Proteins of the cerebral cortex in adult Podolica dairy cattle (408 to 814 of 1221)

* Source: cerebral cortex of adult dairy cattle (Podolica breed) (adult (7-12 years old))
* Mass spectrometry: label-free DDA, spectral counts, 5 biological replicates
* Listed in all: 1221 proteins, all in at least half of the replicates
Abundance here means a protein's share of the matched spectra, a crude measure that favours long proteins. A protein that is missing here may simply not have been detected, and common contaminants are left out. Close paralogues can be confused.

* CADPS – Calcium dependent secretion activator: 0.064%
* VAT1 – Synaptic vesicle membrane protein VAT-1 homolog: 0.064%
* CAPZA2 – F-actin-capping protein subunit alpha-2: 0.063%
* VAPB – Vesicle-associated membrane protein-associated protein B: 0.063%
* RAB35 – Ras-related protein Rab-35: 0.063%
* RAB11B – Ras-related protein Rab-11B: 0.063%
* SEPTIN2 – Septin-2: 0.063%
* KPNB1 – Importin subunit beta-1: 0.063%
* TXN – Thioredoxin: 0.062%
* FKBP1A – Peptidyl-prolyl cis-trans isomerase FKBP1A: 0.062%
* CTNNB1 – Catenin beta-1: 0.062%
* EEF1A1 – Elongation factor 1-alpha 1: 0.062%
* QDPR – Dihydropteridine reductase: 0.061%
* BLVRB – Flavin reductase (NADPH): 0.061%
* ATP1B2 – Sodium/potassium-transporting ATPase subunit beta-2: 0.061%
* NIPSNAP1 – Nipsnap homolog 1: 0.061%
* CEND1 – Cell cycle exit and neuronal differentiation 1: 0.061%
* COX5B – Cytochrome c oxidase subunit 5B, mitochondrial: 0.06%
* DSTN – Destrin: 0.06%
* CD9 – CD9 antigen: 0.06%
* UBE2N – Ubiquitin-conjugating enzyme E2 N: 0.06%
* THY1 – Thy-1 membrane glycoprotein: 0.06%
* RAB2A – RAB2A, member RAS onco family: 0.06%
* PFN1 – Profilin-1: 0.059%
* OAT – Ornithine aminotransferase, mitochondrial: 0.059%
* ME3 – Malic enzyme: 0.058%
* EIF4A2 – Eukaryotic initiation factor 4A-II: 0.058%
* P4HB – Protein disulfide-isomerase: 0.058%
* PGM2L1 – PGM2L1 protein: 0.058%
* FABP3 – Fatty acid-binding protein, heart: 0.058%
* CYRIB – CYFIP-related Rac1 interactor B: 0.058%
* PAFAH1B1 – Platelet-activating factor acetylhydrolase IB subunit beta: 0.058%
* KIF5C – Kinesin-like protein: 0.058%
* PURA – Purine rich element binding protein A: 0.057%
* PPP2CA – Serine/threonine-protein phosphatase 2A catalytic subunit alpha isoform: 0.057%
* UQCRFS1 – Cytochrome b-c1 complex subunit Rieske, mitochondrial: 0.057%
* TLN1 – Talin 1: 0.057%
* CFL2 – Cofilin-2: 0.057%
* AHCY – Adenosylhomocysteinase: 0.057%
* EEF1G – Elongation factor 1-gamma: 0.057%
* TRIM2 – Tripartite motif-containing protein 2: 0.056%
* IGSF8 – Immunoglobulin superfamily member 8: 0.056%
* CYB5R3 – NADH-cytochrome b5 reductase 3: 0.056%
* IDH3G – Isocitrate dehydrogenase [NAD] subunit gamma, mitochondrial: 0.056%
* SEPT4 – Septin 4: 0.055%
* CAT – Catalase: 0.055%
* SKP1 – S-phase kinase-associated protein 1: 0.055%
* SARS1 – Serine--tRNA ligase, cytoplasmic: 0.055%
* ALDH7A1 – Alpha-aminoadipic semialdehyde dehydrogenase: 0.054%
* HDHD2 – Haloacid dehalogenase-like hydrolase domain-containing protein 2: 0.054%
* MAPRE3 – Microtubule-associated protein RP/EB family member 3: 0.054%
* PHYHIPL – Phytanoyl-CoA hydroxylase interacting protein-like: 0.054%
* WDR1 – WD repeat-containing protein 1: 0.054%
* NDUFS2 – NADH dehydrogenase [ubiquinone] iron-sulfur protein 2, mitochondrial: 0.054%
* MT-CO2 – Cytochrome c oxidase subunit 2: 0.054%
* CISD1 – CDGSH iron-sulfur domain-containing protein 1: 0.053%
* VPS35 – Vacuolar protein sorting-associated protein 35: 0.053%
* BAIAP2 – BAR/IMD domain-containing adapter protein 2: 0.053%
* CNRIP1 – CB1 cannabinoid receptor-interacting protein 1: 0.053%
* SOD2 – Superoxide dismutase [Mn], mitochondrial: 0.053%
* ACAT1 – Acetyl-CoA acetyltransferase, mitochondrial: 0.052%
* FGG – Fibrinogen gamma-B chain: 0.052%, found in 4 of 5
* AKR1B1 – Aldo-keto reductase family 1 member B1: 0.052%
* TUBB2B – Tubulin beta-2B chain: 0.051%
* RALA – small monomeric GTPase: 0.051%
* SGTA – Small glutamine-rich tetratricopeptide repeat-containing protein alpha: 0.051%
* H3-5 – Histone H3.3C: 0.051%
* DYNC1LI2 – Dynein light intermediate chain: 0.051%
* HAGH – Hydroxyacylglutathione hydrolase, mitochondrial: 0.051%
* PHYHIP – Phytanoyl-CoA hydroxylase-interacting protein: 0.051%
* PPP1CC – Serine/threonine-protein phosphatase PP1-gamma catalytic subunit: 0.05%
* HAPLN2 – Hyaluronan and proteoglycan link protein 2: 0.05%
* RAB6B – Ras-related protein Rab-6B: 0.05%
* AKR1A1 – Aldo-keto reductase family 1 member A1: 0.05%
* GPM6B – Glycoprotein M6B: 0.05%
* GATD3 – Glutamine amidotransferase class 1 domain containing 3: 0.049%
* H2AC20 – Histone H2A type 2-C: 0.049%
* PNP – Purine nucleoside phosphorylase: 0.049%
* SEPTIN9 – Septin 9: 0.049%
* CLU – Clusterin: 0.049%
* GJA1 – Gap junction alpha-1 protein: 0.049%
* DNAJC6 – Auxilin: 0.049%
* RAB5B – RAB5B, member RAS onco family: 0.049%
* CRYZ – Zeta-crystallin: 0.049%
* AQP4 – Aquaporin-4: 0.049%
* NCAM2 – Neural cell adhesion molecule 2: 0.049%
* CSRP1 – Cysteine and glycine-rich protein 1: 0.048%
* FTL – Ferritin light chain: 0.048%
* TLN2 – Talin 2: 0.048%
* MAOB – Amine oxidase [flavin-containing] B: 0.048%
* RIDA – 2-iminobutanoate/2-iminopropanoate deaminase: 0.048%
* TMOD2 – Tropomodulin 2: 0.048%
* FABP7 – Fatty acid-binding protein, brain: 0.048%
* ESD – S-formylglutathione hydrolase: 0.048%
* PAICS – Phosphoribosylaminoimidazole carboxylase: 0.048%
* ARPC4 – Actin-related protein 2/3 complex subunit 4: 0.048%
* ST13 – Heat shock 70kD protein binding protein: 0.048%
* RUFY3 – RUN and FYVE domain containing 3: 0.048%
* ACTR3 – Actin-related protein 3: 0.047%
* PRDX5 – Peroxiredoxin-5, mitochondrial: 0.047%
* G5E513 – Ig mu chain C region: 0.047%
* HNRNPA1 – Heterogeneous nuclear ribonucleoprotein A1: 0.047%
* HNRNPD – Heterogeneous nuclear ribonucleoprotein D0: 0.047%
* GMFB – Glia maturation factor beta: 0.047%
* PFN2 – Profilin-2: 0.047%
* CAMK2D – Calcium/calmodulin-dependent protein kinase type II subunit delta: 0.047%
* NCKAP1 – Nck-associated protein 1: 0.046%
* DNAJA1 – DnaJ homolog subfamily A member 1: 0.046%
* PGRMC1 – Membrane-associated progesterone receptor component 1: 0.046%
* RHOB – Rho-related GTP-binding protein RhoB: 0.046%
* SDSL – L-serine deaminase: 0.046%
* CTNNA2 – Catenin alpha-2: 0.046%
* DNAJC5 – DnaJ homolog subfamily C member 5: 0.046%
* NDUFV2 – NADH dehydrogenase [ubiquinone] flavoprotein 2, mitochondrial: 0.045%
* CHCHD3 – MICOS complex subunit MIC19: 0.045%
* HPCAL1 – Hippocalcin-like protein 1: 0.045%
* Q2HJH3 – Ester hydrolase C11orf54 homolog: 0.045%
* COPS4 – COP9 signalosome complex subunit 4: 0.045%
* ATP2B3 – Calcium-transporting ATPase: 0.045%
* CMPK1 – UMP-CMP kinase: 0.045%
* AKAP12 – A-kinase anchoring protein 12: 0.045%
* GNAS – Guanine nucleotide-binding protein G(s) subunit alpha isoforms short: 0.045%
* MYL9 – Myosin regulatory light polypeptide 9: 0.044%
* MAP4 – Microtubule-associated protein 4: 0.044%
* NRGN – Neurogranin: 0.044%
* CNTNAP1 – Contactin associated protein 1: 0.043%
* FKBP4 – Peptidyl-prolyl cis-trans isomerase FKBP4: 0.043%
* RAB5C – Ras-related protein Rab-5C: 0.043%
* UQCRH – Cytochrome b-c1 complex subunit 6, mitochondrial: 0.043%
* NDUFS8 – NADH dehydrogenase [ubiquinone] iron-sulfur protein 8, mitochondrial: 0.043%
* DNM3 – Dynamin-3: 0.043%
* RTN3 – Reticulon-3: 0.042%
* CNDP2 – Cytosolic non-specific dipeptidase: 0.042%
* ABHD11 – sn-1-specific diacylglycerol lipase ABHD11: 0.042%
* NDUFA5 – NADH dehydrogenase [ubiquinone] 1 alpha subcomplex subunit 5: 0.042%
* NDUFS4 – NADH dehydrogenase [ubiquinone] iron-sulfur protein 4, mitochondrial: 0.042%
* DBNL – Drebrin-like protein: 0.042%
* PAFAH1B2P68402 – Platelet-activating factor acetylhydrolase IB subunit alpha2: 0.042%
* ACTG1 – Actin, cytoplasmic 2: 0.042%
* OTUB1 – Ubiquitin thioesterase: 0.042%
* ACTR2 – Actin-related protein 2: 0.042%
* TUBA1D – Tubulin alpha-1D chain: 0.042%
* ENO3 – Beta-enolase: 0.042%
* VAPA – Vesicle-associated membrane protein-associated protein A: 0.042%
* KBTBD11 – Kelch repeat and BTB domain containing 11: 0.042%
* ARL8B – ADP-ribosylation factor-like protein 8B: 0.041%
* SYNGR3 – Synaptogyrin-3: 0.041%
* ATP5ME – ATP synthase F(0) complex subunit e, mitochondrial: 0.041%
* HNRNPU – Heterogeneous nuclear ribonucleoprotein U: 0.041%
* SEPTIN6 – Septin-6: 0.041%
* MATR3 – Matrin 3: 0.041%
* GPD2 – Glycerol-3-phosphate dehydrogenase, mitochondrial: 0.041%
* SCCPDH – Saccharopine dehydrogenase-like oxidoreductase: 0.04%
* PPIB – Peptidyl-prolyl cis-trans isomerase B: 0.04%
* MAPRE2 – Microtubule-associated protein RP/EB family member 2: 0.04%
* ABR – Active breakpoint cluster region-related protein: 0.04%
* PC – Pyruvate carboxylase, mitochondrial: 0.04%
* GLTP – Glycolipid transfer protein: 0.04%
* NDUFB9 – NADH dehydrogenase [ubiquinone] 1 beta subcomplex subunit 9: 0.04%
* HPCAL4 – Hippocalcin-like protein 4: 0.04%
* HEPACAM – Hepatic and glial cell adhesion molecule: 0.04%
* EIF5A – Eukaryotic translation initiation factor 5A-1: 0.039%
* OXR1 – Oxidation resistance protein 1: 0.039%
* GNAQ – Guanine nucleotide-binding protein subunit alpha: 0.039%
* SCAMP1 – Secretory carrier-associated membrane protein: 0.039%
* VCL – Vinculin: 0.039%
* PSMD2 – 26S proteasome non-ATPase regulatory subunit 2: 0.039%
* ACOT7 – palmitoyl-CoA hydrolase: 0.039%
* SLC25A5 – ADP/ATP translocase 2: 0.039%
* BCAS1 – Brain enriched myelin associated protein 1: 0.039%
* ARPC1A – Actin-related protein 2/3 complex subunit 1A: 0.039%
* MYH14 – Myosin heavy chain 14: 0.039%
* HMGB1 – High mobility group protein B1: 0.039%
* GARS1 – Glycine--tRNA ligase: 0.038%
* NHERF1 – Na(+)/H(+) exchange regulatory cofactor NHE-RF1: 0.038%
* S100A4 – Protein S100-A4: 0.038%
* CLTA – Clathrin light chain A: 0.037%
* CA2 – Carbonic anhydrase 2: 0.037%
* RAB14 – Ras-related protein Rab-14: 0.037%
* CAPNS1 – Calpain small subunit 1: 0.037%
* CORO1C – Coronin: 0.037%
* ANXA2 – Annexin A2: 0.037%
* PVALB – Parvalbumin alpha: 0.037%
* TPT1 – Translationally-controlled tumor protein: 0.037%
* FARSA – Phenylalanine--tRNA ligase alpha subunit: 0.037%
* ATP5MF – ATP synthase F(0) complex subunit f, mitochondrial: 0.037%
* SH3BGRL3 – SH3 domain-binding glutamic acid-rich-like protein 3: 0.037%
* TOLLIP – Toll-interacting protein: 0.036%
* PHPT1 – 14 kDa phosphohistidine phosphatase: 0.036%
* GLTPD2 – proteasome endopeptidase complex: 0.036%
* LHPP – Phospholysine phosphohistidine inorganic pyrophosphate phosphatase: 0.036%
* MYH9 – Myosin-9: 0.036%
* ARPC2 – Actin-related protein 2/3 complex subunit 2: 0.036%
* WDR37 – WD repeat-containing protein 37: 0.036%
* RPS18 – Small ribosomal subunit protein uS13: 0.036%
* ATP6V1D – V-type proton ATPase subunit D: 0.036%
* MIF – Macrophage migration inhibitory factor: 0.036%
* NDUFA13 – NADH dehydrogenase [ubiquinone] 1 alpha subcomplex subunit 13: 0.036%
* TARS1 – Threonine--tRNA ligase 1, cytoplasmic: 0.036%
* COX7A2L – Cytochrome c oxidase subunit 7A2-like, mitochondrial: 0.036%
* PSAP – Prosaposin: 0.035%
* MGST3 – Glutathione S-transferase 3, mitochondrial: 0.035%
* NCALD – Neurocalcin-delta: 0.035%
* TALDO1 – Transaldolase: 0.035%
* EHD3 – EH domain containing 3: 0.034%
* FARSB – Phenylalanine--tRNA ligase beta subunit: 0.034%
* TXNL1 – Thioredoxin-like protein 1: 0.034%
* NAXE – NAD(P)H-hydrate epimerase: 0.034%
* CTTN – Src substrate cortactin: 0.034%
* HNRNPL – Heteroous nuclear ribonucleoprotein L: 0.034%
* ME1 – Malic enzyme: 0.034%
* KRAS – KRAS proto-onco, GTPase: 0.034%
* CORO2B – Coronin: 0.034%
* CACYBP – Calcyclin-binding protein: 0.034%
* PPA1 – Inorganic pyrophosphatase: 0.033%
* NDUFA11 – NADH dehydrogenase [ubiquinone] 1 alpha subcomplex subunit 11: 0.033%
* ATP6V1F – V-type proton ATPase subunit F: 0.033%
* GAD2 – Glutamate decarboxylase 2: 0.033%
* NUDC – Nuclear migration protein nudC: 0.033%
* CADM4 – Cell adhesion molecule 4: 0.033%
* RPLP2 – Large ribosomal subunit protein P2: 0.033%
* LOC100141266 – Tubulin alpha chain: 0.033%
* ARPC3 – Actin-related protein 2/3 complex subunit 3: 0.033%
* UCHL3 – Ubiquitin carboxyl-terminal hydrolase isozyme L3: 0.033%
* ATP5F1D – ATP synthase F(1) complex subunit delta, mitochondrial: 0.033%
* SDR39U1 – Epimerase family protein SDR39U1: 0.033%
* SORD – Sorbitol dehydrogenase: 0.033%
* MAP1LC3B – Microtubule-associated protein 1 light chain 3 beta: 0.033%
* STX7 – Syntaxin-7: 0.033%
* BCAP31 – B-cell receptor-associated protein: 0.033%
* PRNP – Major prion protein: 0.033%
* HNRNPH1 – Heteroous nuclear ribonucleoprotein H1: 0.033%, found in 4 of 5
* HEBP1 – Heme-binding protein 1: 0.032%
* RAB7A – Ras-related protein Rab-7a: 0.031%
* SLC2A3 – Solute carrier family 2, facilitated glucose transporter member 3: 0.031%
* PDCD5 – Programmed cell death protein 5: 0.031%
* SRCIN1 – SRC kinase signaling inhibitor 1: 0.031%
* UQCRQ – Cytochrome b-c1 complex subunit 8: 0.031%
* NDUFS7 – NADH dehydrogenase [ubiquinone] iron-sulfur protein 7, mitochondrial: 0.031%
* PSD3 – Pleckstrin and Sec7 domain containing 3: 0.031%
* SIRPA – Tyrosine-protein phosphatase non-receptor type substrate 1: 0.031%
* NAPG – Gamma-soluble NSF attachment protein: 0.031%
* PPT1 – Palmitoyl-protein thioesterase 1: 0.031%
* DDT – D-dopachrome decarboxylase: 0.031%
* SFPQ – Splicing factor proline and glutamine rich: 0.031%
* ADD3 – Adducin 3: 0.031%
* SLC2A1 – Solute carrier family 2, facilitated glucose transporter member 1: 0.031%
* H2BC3 – Histone H2B: 0.03%
* DIRAS2 – DIRAS family GTPase 2: 0.03%
* NAP1L4 – Nucleosome assembly protein 1-like 4: 0.03%
* IPO5 – Importin 5: 0.03%
* PDXP – Chronophin: 0.03%
* NDUFC2 – NADH dehydrogenase [ubiquinone] 1 subunit C2: 0.03%
* HK2 – Hexokinase-2: 0.03%
* PLXNA4 – Plexin-A4: 0.03%
* MT-ND5 – NADH-ubiquinone oxidoreductase chain 5: 0.03%
* AP3B2 – AP-3 complex subunit beta: 0.03%
* A0A3Q1LPG0 – Ig-like domain-containing protein: 0.03%, found in 3 of 5
* CSTB – Cystatin-B: 0.03%
* NDUFB7 – NADH dehydrogenase [ubiquinone] 1 beta subcomplex subunit 7: 0.03%, found in 4 of 5
* SRI – Sorcin: 0.03%
* CORO1B – Coronin: 0.03%
* RAB18 – Ras-related protein Rab-18: 0.03%
* USP14 – Ubiquitin carboxyl-terminal hydrolase 14: 0.03%
* TIMM9 – Mitochondrial import inner membrane translocase subunit Tim9: 0.03%
* MAOA – Amine oxidase [flavin-containing] A: 0.029%
* ERP29 – Endoplasmic reticulum resident protein 29: 0.029%
* NSFL1C – NSFL1 cofactor p47: 0.029%
* Q8HYY3 – L-caldesmon: 0.028%, found in 4 of 5
* REEP5 – Receptor expression-enhancing protein 5: 0.028%
* NDUFA7 – NADH dehydrogenase [ubiquinone] 1 alpha subcomplex subunit 7: 0.028%
* MAPK10 – Stress-activated protein kinase JNK: 0.028%
* LGI1 – Leucine-rich glioma-inactivated protein 1: 0.028%
* RPS5 – Small ribosomal subunit protein uS7: 0.028%
* HOMER1 – Homer protein homolog 1: 0.028%
* SLC4A4 – Electrogenic sodium bicarbonate cotransporter 1: 0.028%, found in 4 of 5
* PGD – 6-phosphogluconate dehydrogenase, decarboxylating: 0.028%
* AFG3L2 – Mitochondrial inner membrane m-AAA protease component AFG3L2: 0.028%
* PIN1 – Peptidyl-prolyl cis-trans isomerase NIMA-interacting 1: 0.028%
* UBE2V2 – Ubiquitin-conjugating enzyme E2 variant 2: 0.028%
* CLASP2 – CLIP-associating protein 1: 0.028%, found in 4 of 5
* SLC1A4 – Neutral amino acid transporter A: 0.028%
* RPL7 – Large ribosomal subunit protein uL30: 0.028%
* H2AC25 – Histone H2A: 0.027%
* NDUFB4 – NADH dehydrogenase [ubiquinone] 1 beta subcomplex subunit 4: 0.027%
* ALDH6A1 – Methylmalonate-semialdehyde/malonate-semialdehyde dehydrogenase [acylating], mitochondrial: 0.027%, found in 4 of 5
* ATP5MG – ATP synthase F(0) complex subunit g, mitochondrial: 0.027%
* NDUFA6 – NADH dehydrogenase [ubiquinone] 1 alpha subcomplex subunit 6: 0.027%
* RAB10 – small monomeric GTPase: 0.027%
* ICAM5 – Intercellular adhesion molecule 5: 0.027%
* GDAP1 – Ganglioside-induced differentiation-associated protein 1: 0.027%
* RAB3C – Ras-related protein Rab-3C: 0.027%
* VAMP1 – Vesicle-associated membrane protein 1: 0.027%
* PPP1R14A – Protein phosphatase 1 regulatory subunit 14: 0.027%
* TPM3 – Tropomyosin alpha-3 chain: 0.027%
* PPP3CB – Serine/threonine-protein phosphatase: 0.027%
* TPD52 – Tumor protein D52: 0.027%
* RPL3 – Large ribosomal subunit protein uL3: 0.027%
* CPLX2 – Complexin-2: 0.027%, found in 4 of 5
* ARMC10 – Armadillo repeat containing 10: 0.027%
* COX6A1 – Cytochrome c oxidase subunit 6A1, mitochondrial: 0.027%
* TAGLN2 – Transgelin-2: 0.027%
* MAPK3 – Mitogen-activated protein kinase: 0.027%
* RPS19 – Small ribosomal subunit protein eS19: 0.027%
* PPP1R7 – Protein phosphatase 1 regulatory subunit 7: 0.027%
* OMG – Oligodendrocyte-myelin glycoprotein: 0.027%
* CD81 – CD81 antigen: 0.027%
* NCEH1 – Neutral cholesterol ester hydrolase 1: 0.026%
* HNRNPM – Heterogeneous nuclear ribonucleoprotein M: 0.026%
* PDCD6IP – Programmed cell death 6-interacting protein: 0.026%
* CTNND2 – Catenin delta 2: 0.026%
* FIS1 – Mitochondrial fission 1 protein: 0.025%
* MTPN – Myotrophin: 0.025%
* RPL4 – Large ribosomal subunit protein uL4: 0.025%
* RPS3A – Small ribosomal subunit protein eS1: 0.025%
* RPS9 – Small ribosomal subunit protein uS4: 0.025%
* SCN2B – Sodium channel regulatory subunit beta-2: 0.025%
* PRXL2A – Peroxiredoxin-like 2A: 0.025%
* CLDN11 – Claudin-11: 0.025%
* KCNAB2 – Voltage-gated potassium channel subunit beta-2: 0.025%
* GPD1 – Glycerol-3-phosphate dehydrogenase [NAD(+)], cytoplasmic: 0.025%, found in 4 of 5
* CLIC4 – Chloride intracellular channel protein 4: 0.024%
* GRB2 – Growth factor receptor-bound protein 2: 0.024%, found in 4 of 5
* LIN7A – Protein lin-7 homolog A: 0.024%
* DMXL2 – Dmx like 2: 0.024%
* NDRG1 – Protein NDRG1: 0.024%
* ANXA1 – Annexin A1: 0.024%
* CDK5 – Cyclin-dependent kinase 5: 0.024%
* ACADSB – Short/branched chain specific acyl-CoA dehydrogenase, mitochondrial: 0.024%
* ARL6IP5 – PRA1 family protein 3: 0.024%
* DYNC1I1 – Cytoplasmic dynein 1 intermediate chain 1: 0.024%
* PCBP2 – Poly(rC) binding protein 2: 0.024%
* ARRB1 – Beta-arrestin-1: 0.024%
* PDHX – Pyruvate dehydrogenase protein X component: 0.024%
* DMTN – Dematin: 0.024%
* MT3 – Metallothionein-3: 0.024%, found in 4 of 5
* PRPS1 – Ribose-phosphate pyrophosphokinase 1: 0.024%
* PPP2R2A – Serine/threonine-protein phosphatase 2A 55 kDa regulatory subunit B: 0.024%
* ABI2 – Abl interactor 2: 0.024%
* SLC44A1 – Choline transporter-like protein: 0.024%
* CTSB – Cathepsin B: 0.024%, found in 4 of 5
* IVD – Isovaleryl-CoA dehydrogenase, mitochondrial: 0.024%
* TPPP3 – Tubulin polymerization-promoting protein family member 3: 0.023%, found in 4 of 5
* MINK1 – non-specific serine/threonine protein kinase: 0.023%
* RPS7 – Small ribosomal subunit protein eS7: 0.023%
* FOLH1 – glutamate carboxypeptidase II: 0.023%, found in 3 of 5
* DLG1 – Disks large homolog 1: 0.022%
* RAB1B – Ras-related protein Rab-1B: 0.022%
* RPS3 – Small ribosomal subunit protein uS3: 0.022%
* NDUFA12 – NADH dehydrogenase [ubiquinone] 1 alpha subcomplex subunit 12: 0.022%
* RPSA – Small ribosomal subunit protein uS2: 0.022%
* CHMP4B – CHMP4B protein: 0.022%
* ATP5IF1 – ATPase inhibitor, mitochondrial: 0.022%
* SERPINB6 – Serpin B6: 0.022%
* MAP2K4 – Dual specificity mitogen-activated protein kinase kinase 4: 0.022%, found in 4 of 5
* SEC22B – Vesicle-trafficking protein SEC22b: 0.022%
* PTGDS – Prostaglandin-H2 D-isomerase: 0.022%
* WDR7 – WD repeat-containing protein 7: 0.022%
* ATOX1 – Copper transport protein ATOX1: 0.022%
* ETFA – Electron transfer flavoprotein subunit alpha, mitochondrial: 0.022%, found in 4 of 5
* RAB5A – Ras-related protein Rab-5A: 0.021%
* DARS1 – Aspartate--tRNA ligase, cytoplasmic: 0.021%
* NDUFA2 – NADH dehydrogenase [ubiquinone] 1 alpha subcomplex subunit 2: 0.021%
* PSMD3 – 26S proteasome non-ATPase regulatory subunit 3: 0.021%, found in 4 of 5
* PGP – Glycerol-3-phosphate phosphatase: 0.021%
* RPL6 – Large ribosomal subunit protein eL6: 0.021%
* DYNLRB1 – Dynein light chain roadblock-type 1: 0.021%
* UBE2M – NEDD8-conjugating enzyme Ubc12: 0.021%, found in 4 of 5
* ADAM22 – ADAM metallopeptidase domain 22: 0.021%
* MAPRE1 – Microtubule-associated protein RP/EB family member 1: 0.021%
* STUM – Stum, mechanosensory transduction mediator homolog: 0.021%
* SSBP1 – Single-stranded DNA-binding protein, mitochondrial: 0.021%
* PYCR3 – Pyrroline-5-carboxylate reductase 3: 0.021%, found in 4 of 5
* PTPA – Serine/threonine-protein phosphatase 2A activator: 0.021%
* PTMS – Parathymosin: 0.021%
* AIFM1 – Apoptosis-inducing factor 1, mitochondrial: 0.021%
* NUTF2 – Nuclear transport factor 2: 0.021%
* RPS12 – Small ribosomal subunit protein eS12: 0.021%, found in 4 of 5
* KIAA0513 – KIAA0513: 0.021%, found in 4 of 5
* ALDH3A2 – Aldehyde dehydrogenase family 3 member A2: 0.021%
* GABRA1 – Gamma-aminobutyric acid receptor subunit alpha-1: 0.021%
* RAD23B – UV excision repair protein RAD23 homolog B: 0.021%
* AAK1 – AP2-associated protein kinase 1: 0.021%
* Ociad1 – OCIA domain-containing protein 1: 0.021%
* PLLP – Plasmolipin: 0.021%, found in 4 of 5
* SV2B – Synaptic vesicle glycoprotein 2B: 0.021%
* DDAH2 – Putative hydrolase DDAH2: 0.021%
* AHSA1 – Activator of 90 kDa heat shock protein ATPase homolog 1: 0.021%
* EIF4H – Eukaryotic translation initiation factor 4H: 0.021%
* SGTB – Small glutamine-rich tetratricopeptide repeat-containing protein beta: 0.021%
* UQCR10 – Cytochrome b-c1 complex subunit 9: 0.021%
* IGK – IGK protein: 0.021%, found in 3 of 5
* ENDOD1 – ENDOD1 protein: 0.021%
* PDCD6 – Programmed cell death protein 6: 0.021%, found in 4 of 5
* C1QBP – Complement component 1 Q subcomponent-binding protein, mitochondrial: 0.021%
* NTM – Neurotrimin: 0.021%
* SYNPR – Synaptoporin: 0.021%
* HYOU1 – Hypoxia up-regulated protein 1: 0.021%
* ERMN – Ermin: 0.021%, found in 4 of 5
* PTMA – Prothymosin alpha: 0.021%
* DNAJA2 – DnaJ homolog subfamily A member 2: 0.021%
* ENPP6 – Glycerophosphocholine choline phosphodiesterase ENPP6: 0.02%, found in 4 of 5
* AKAP5 – A-kinase anchor protein 5: 0.02%
* FHL1 – Four and a half LIM domains 1: 0.02%, found in 3 of 5
* SST – Somatostatin: 0.019%
* NUDT3 – Diphosphoinositol polyphosphate phosphohydrolase 1: 0.019%
* SPARCL1 – SPARC-like protein 1: 0.019%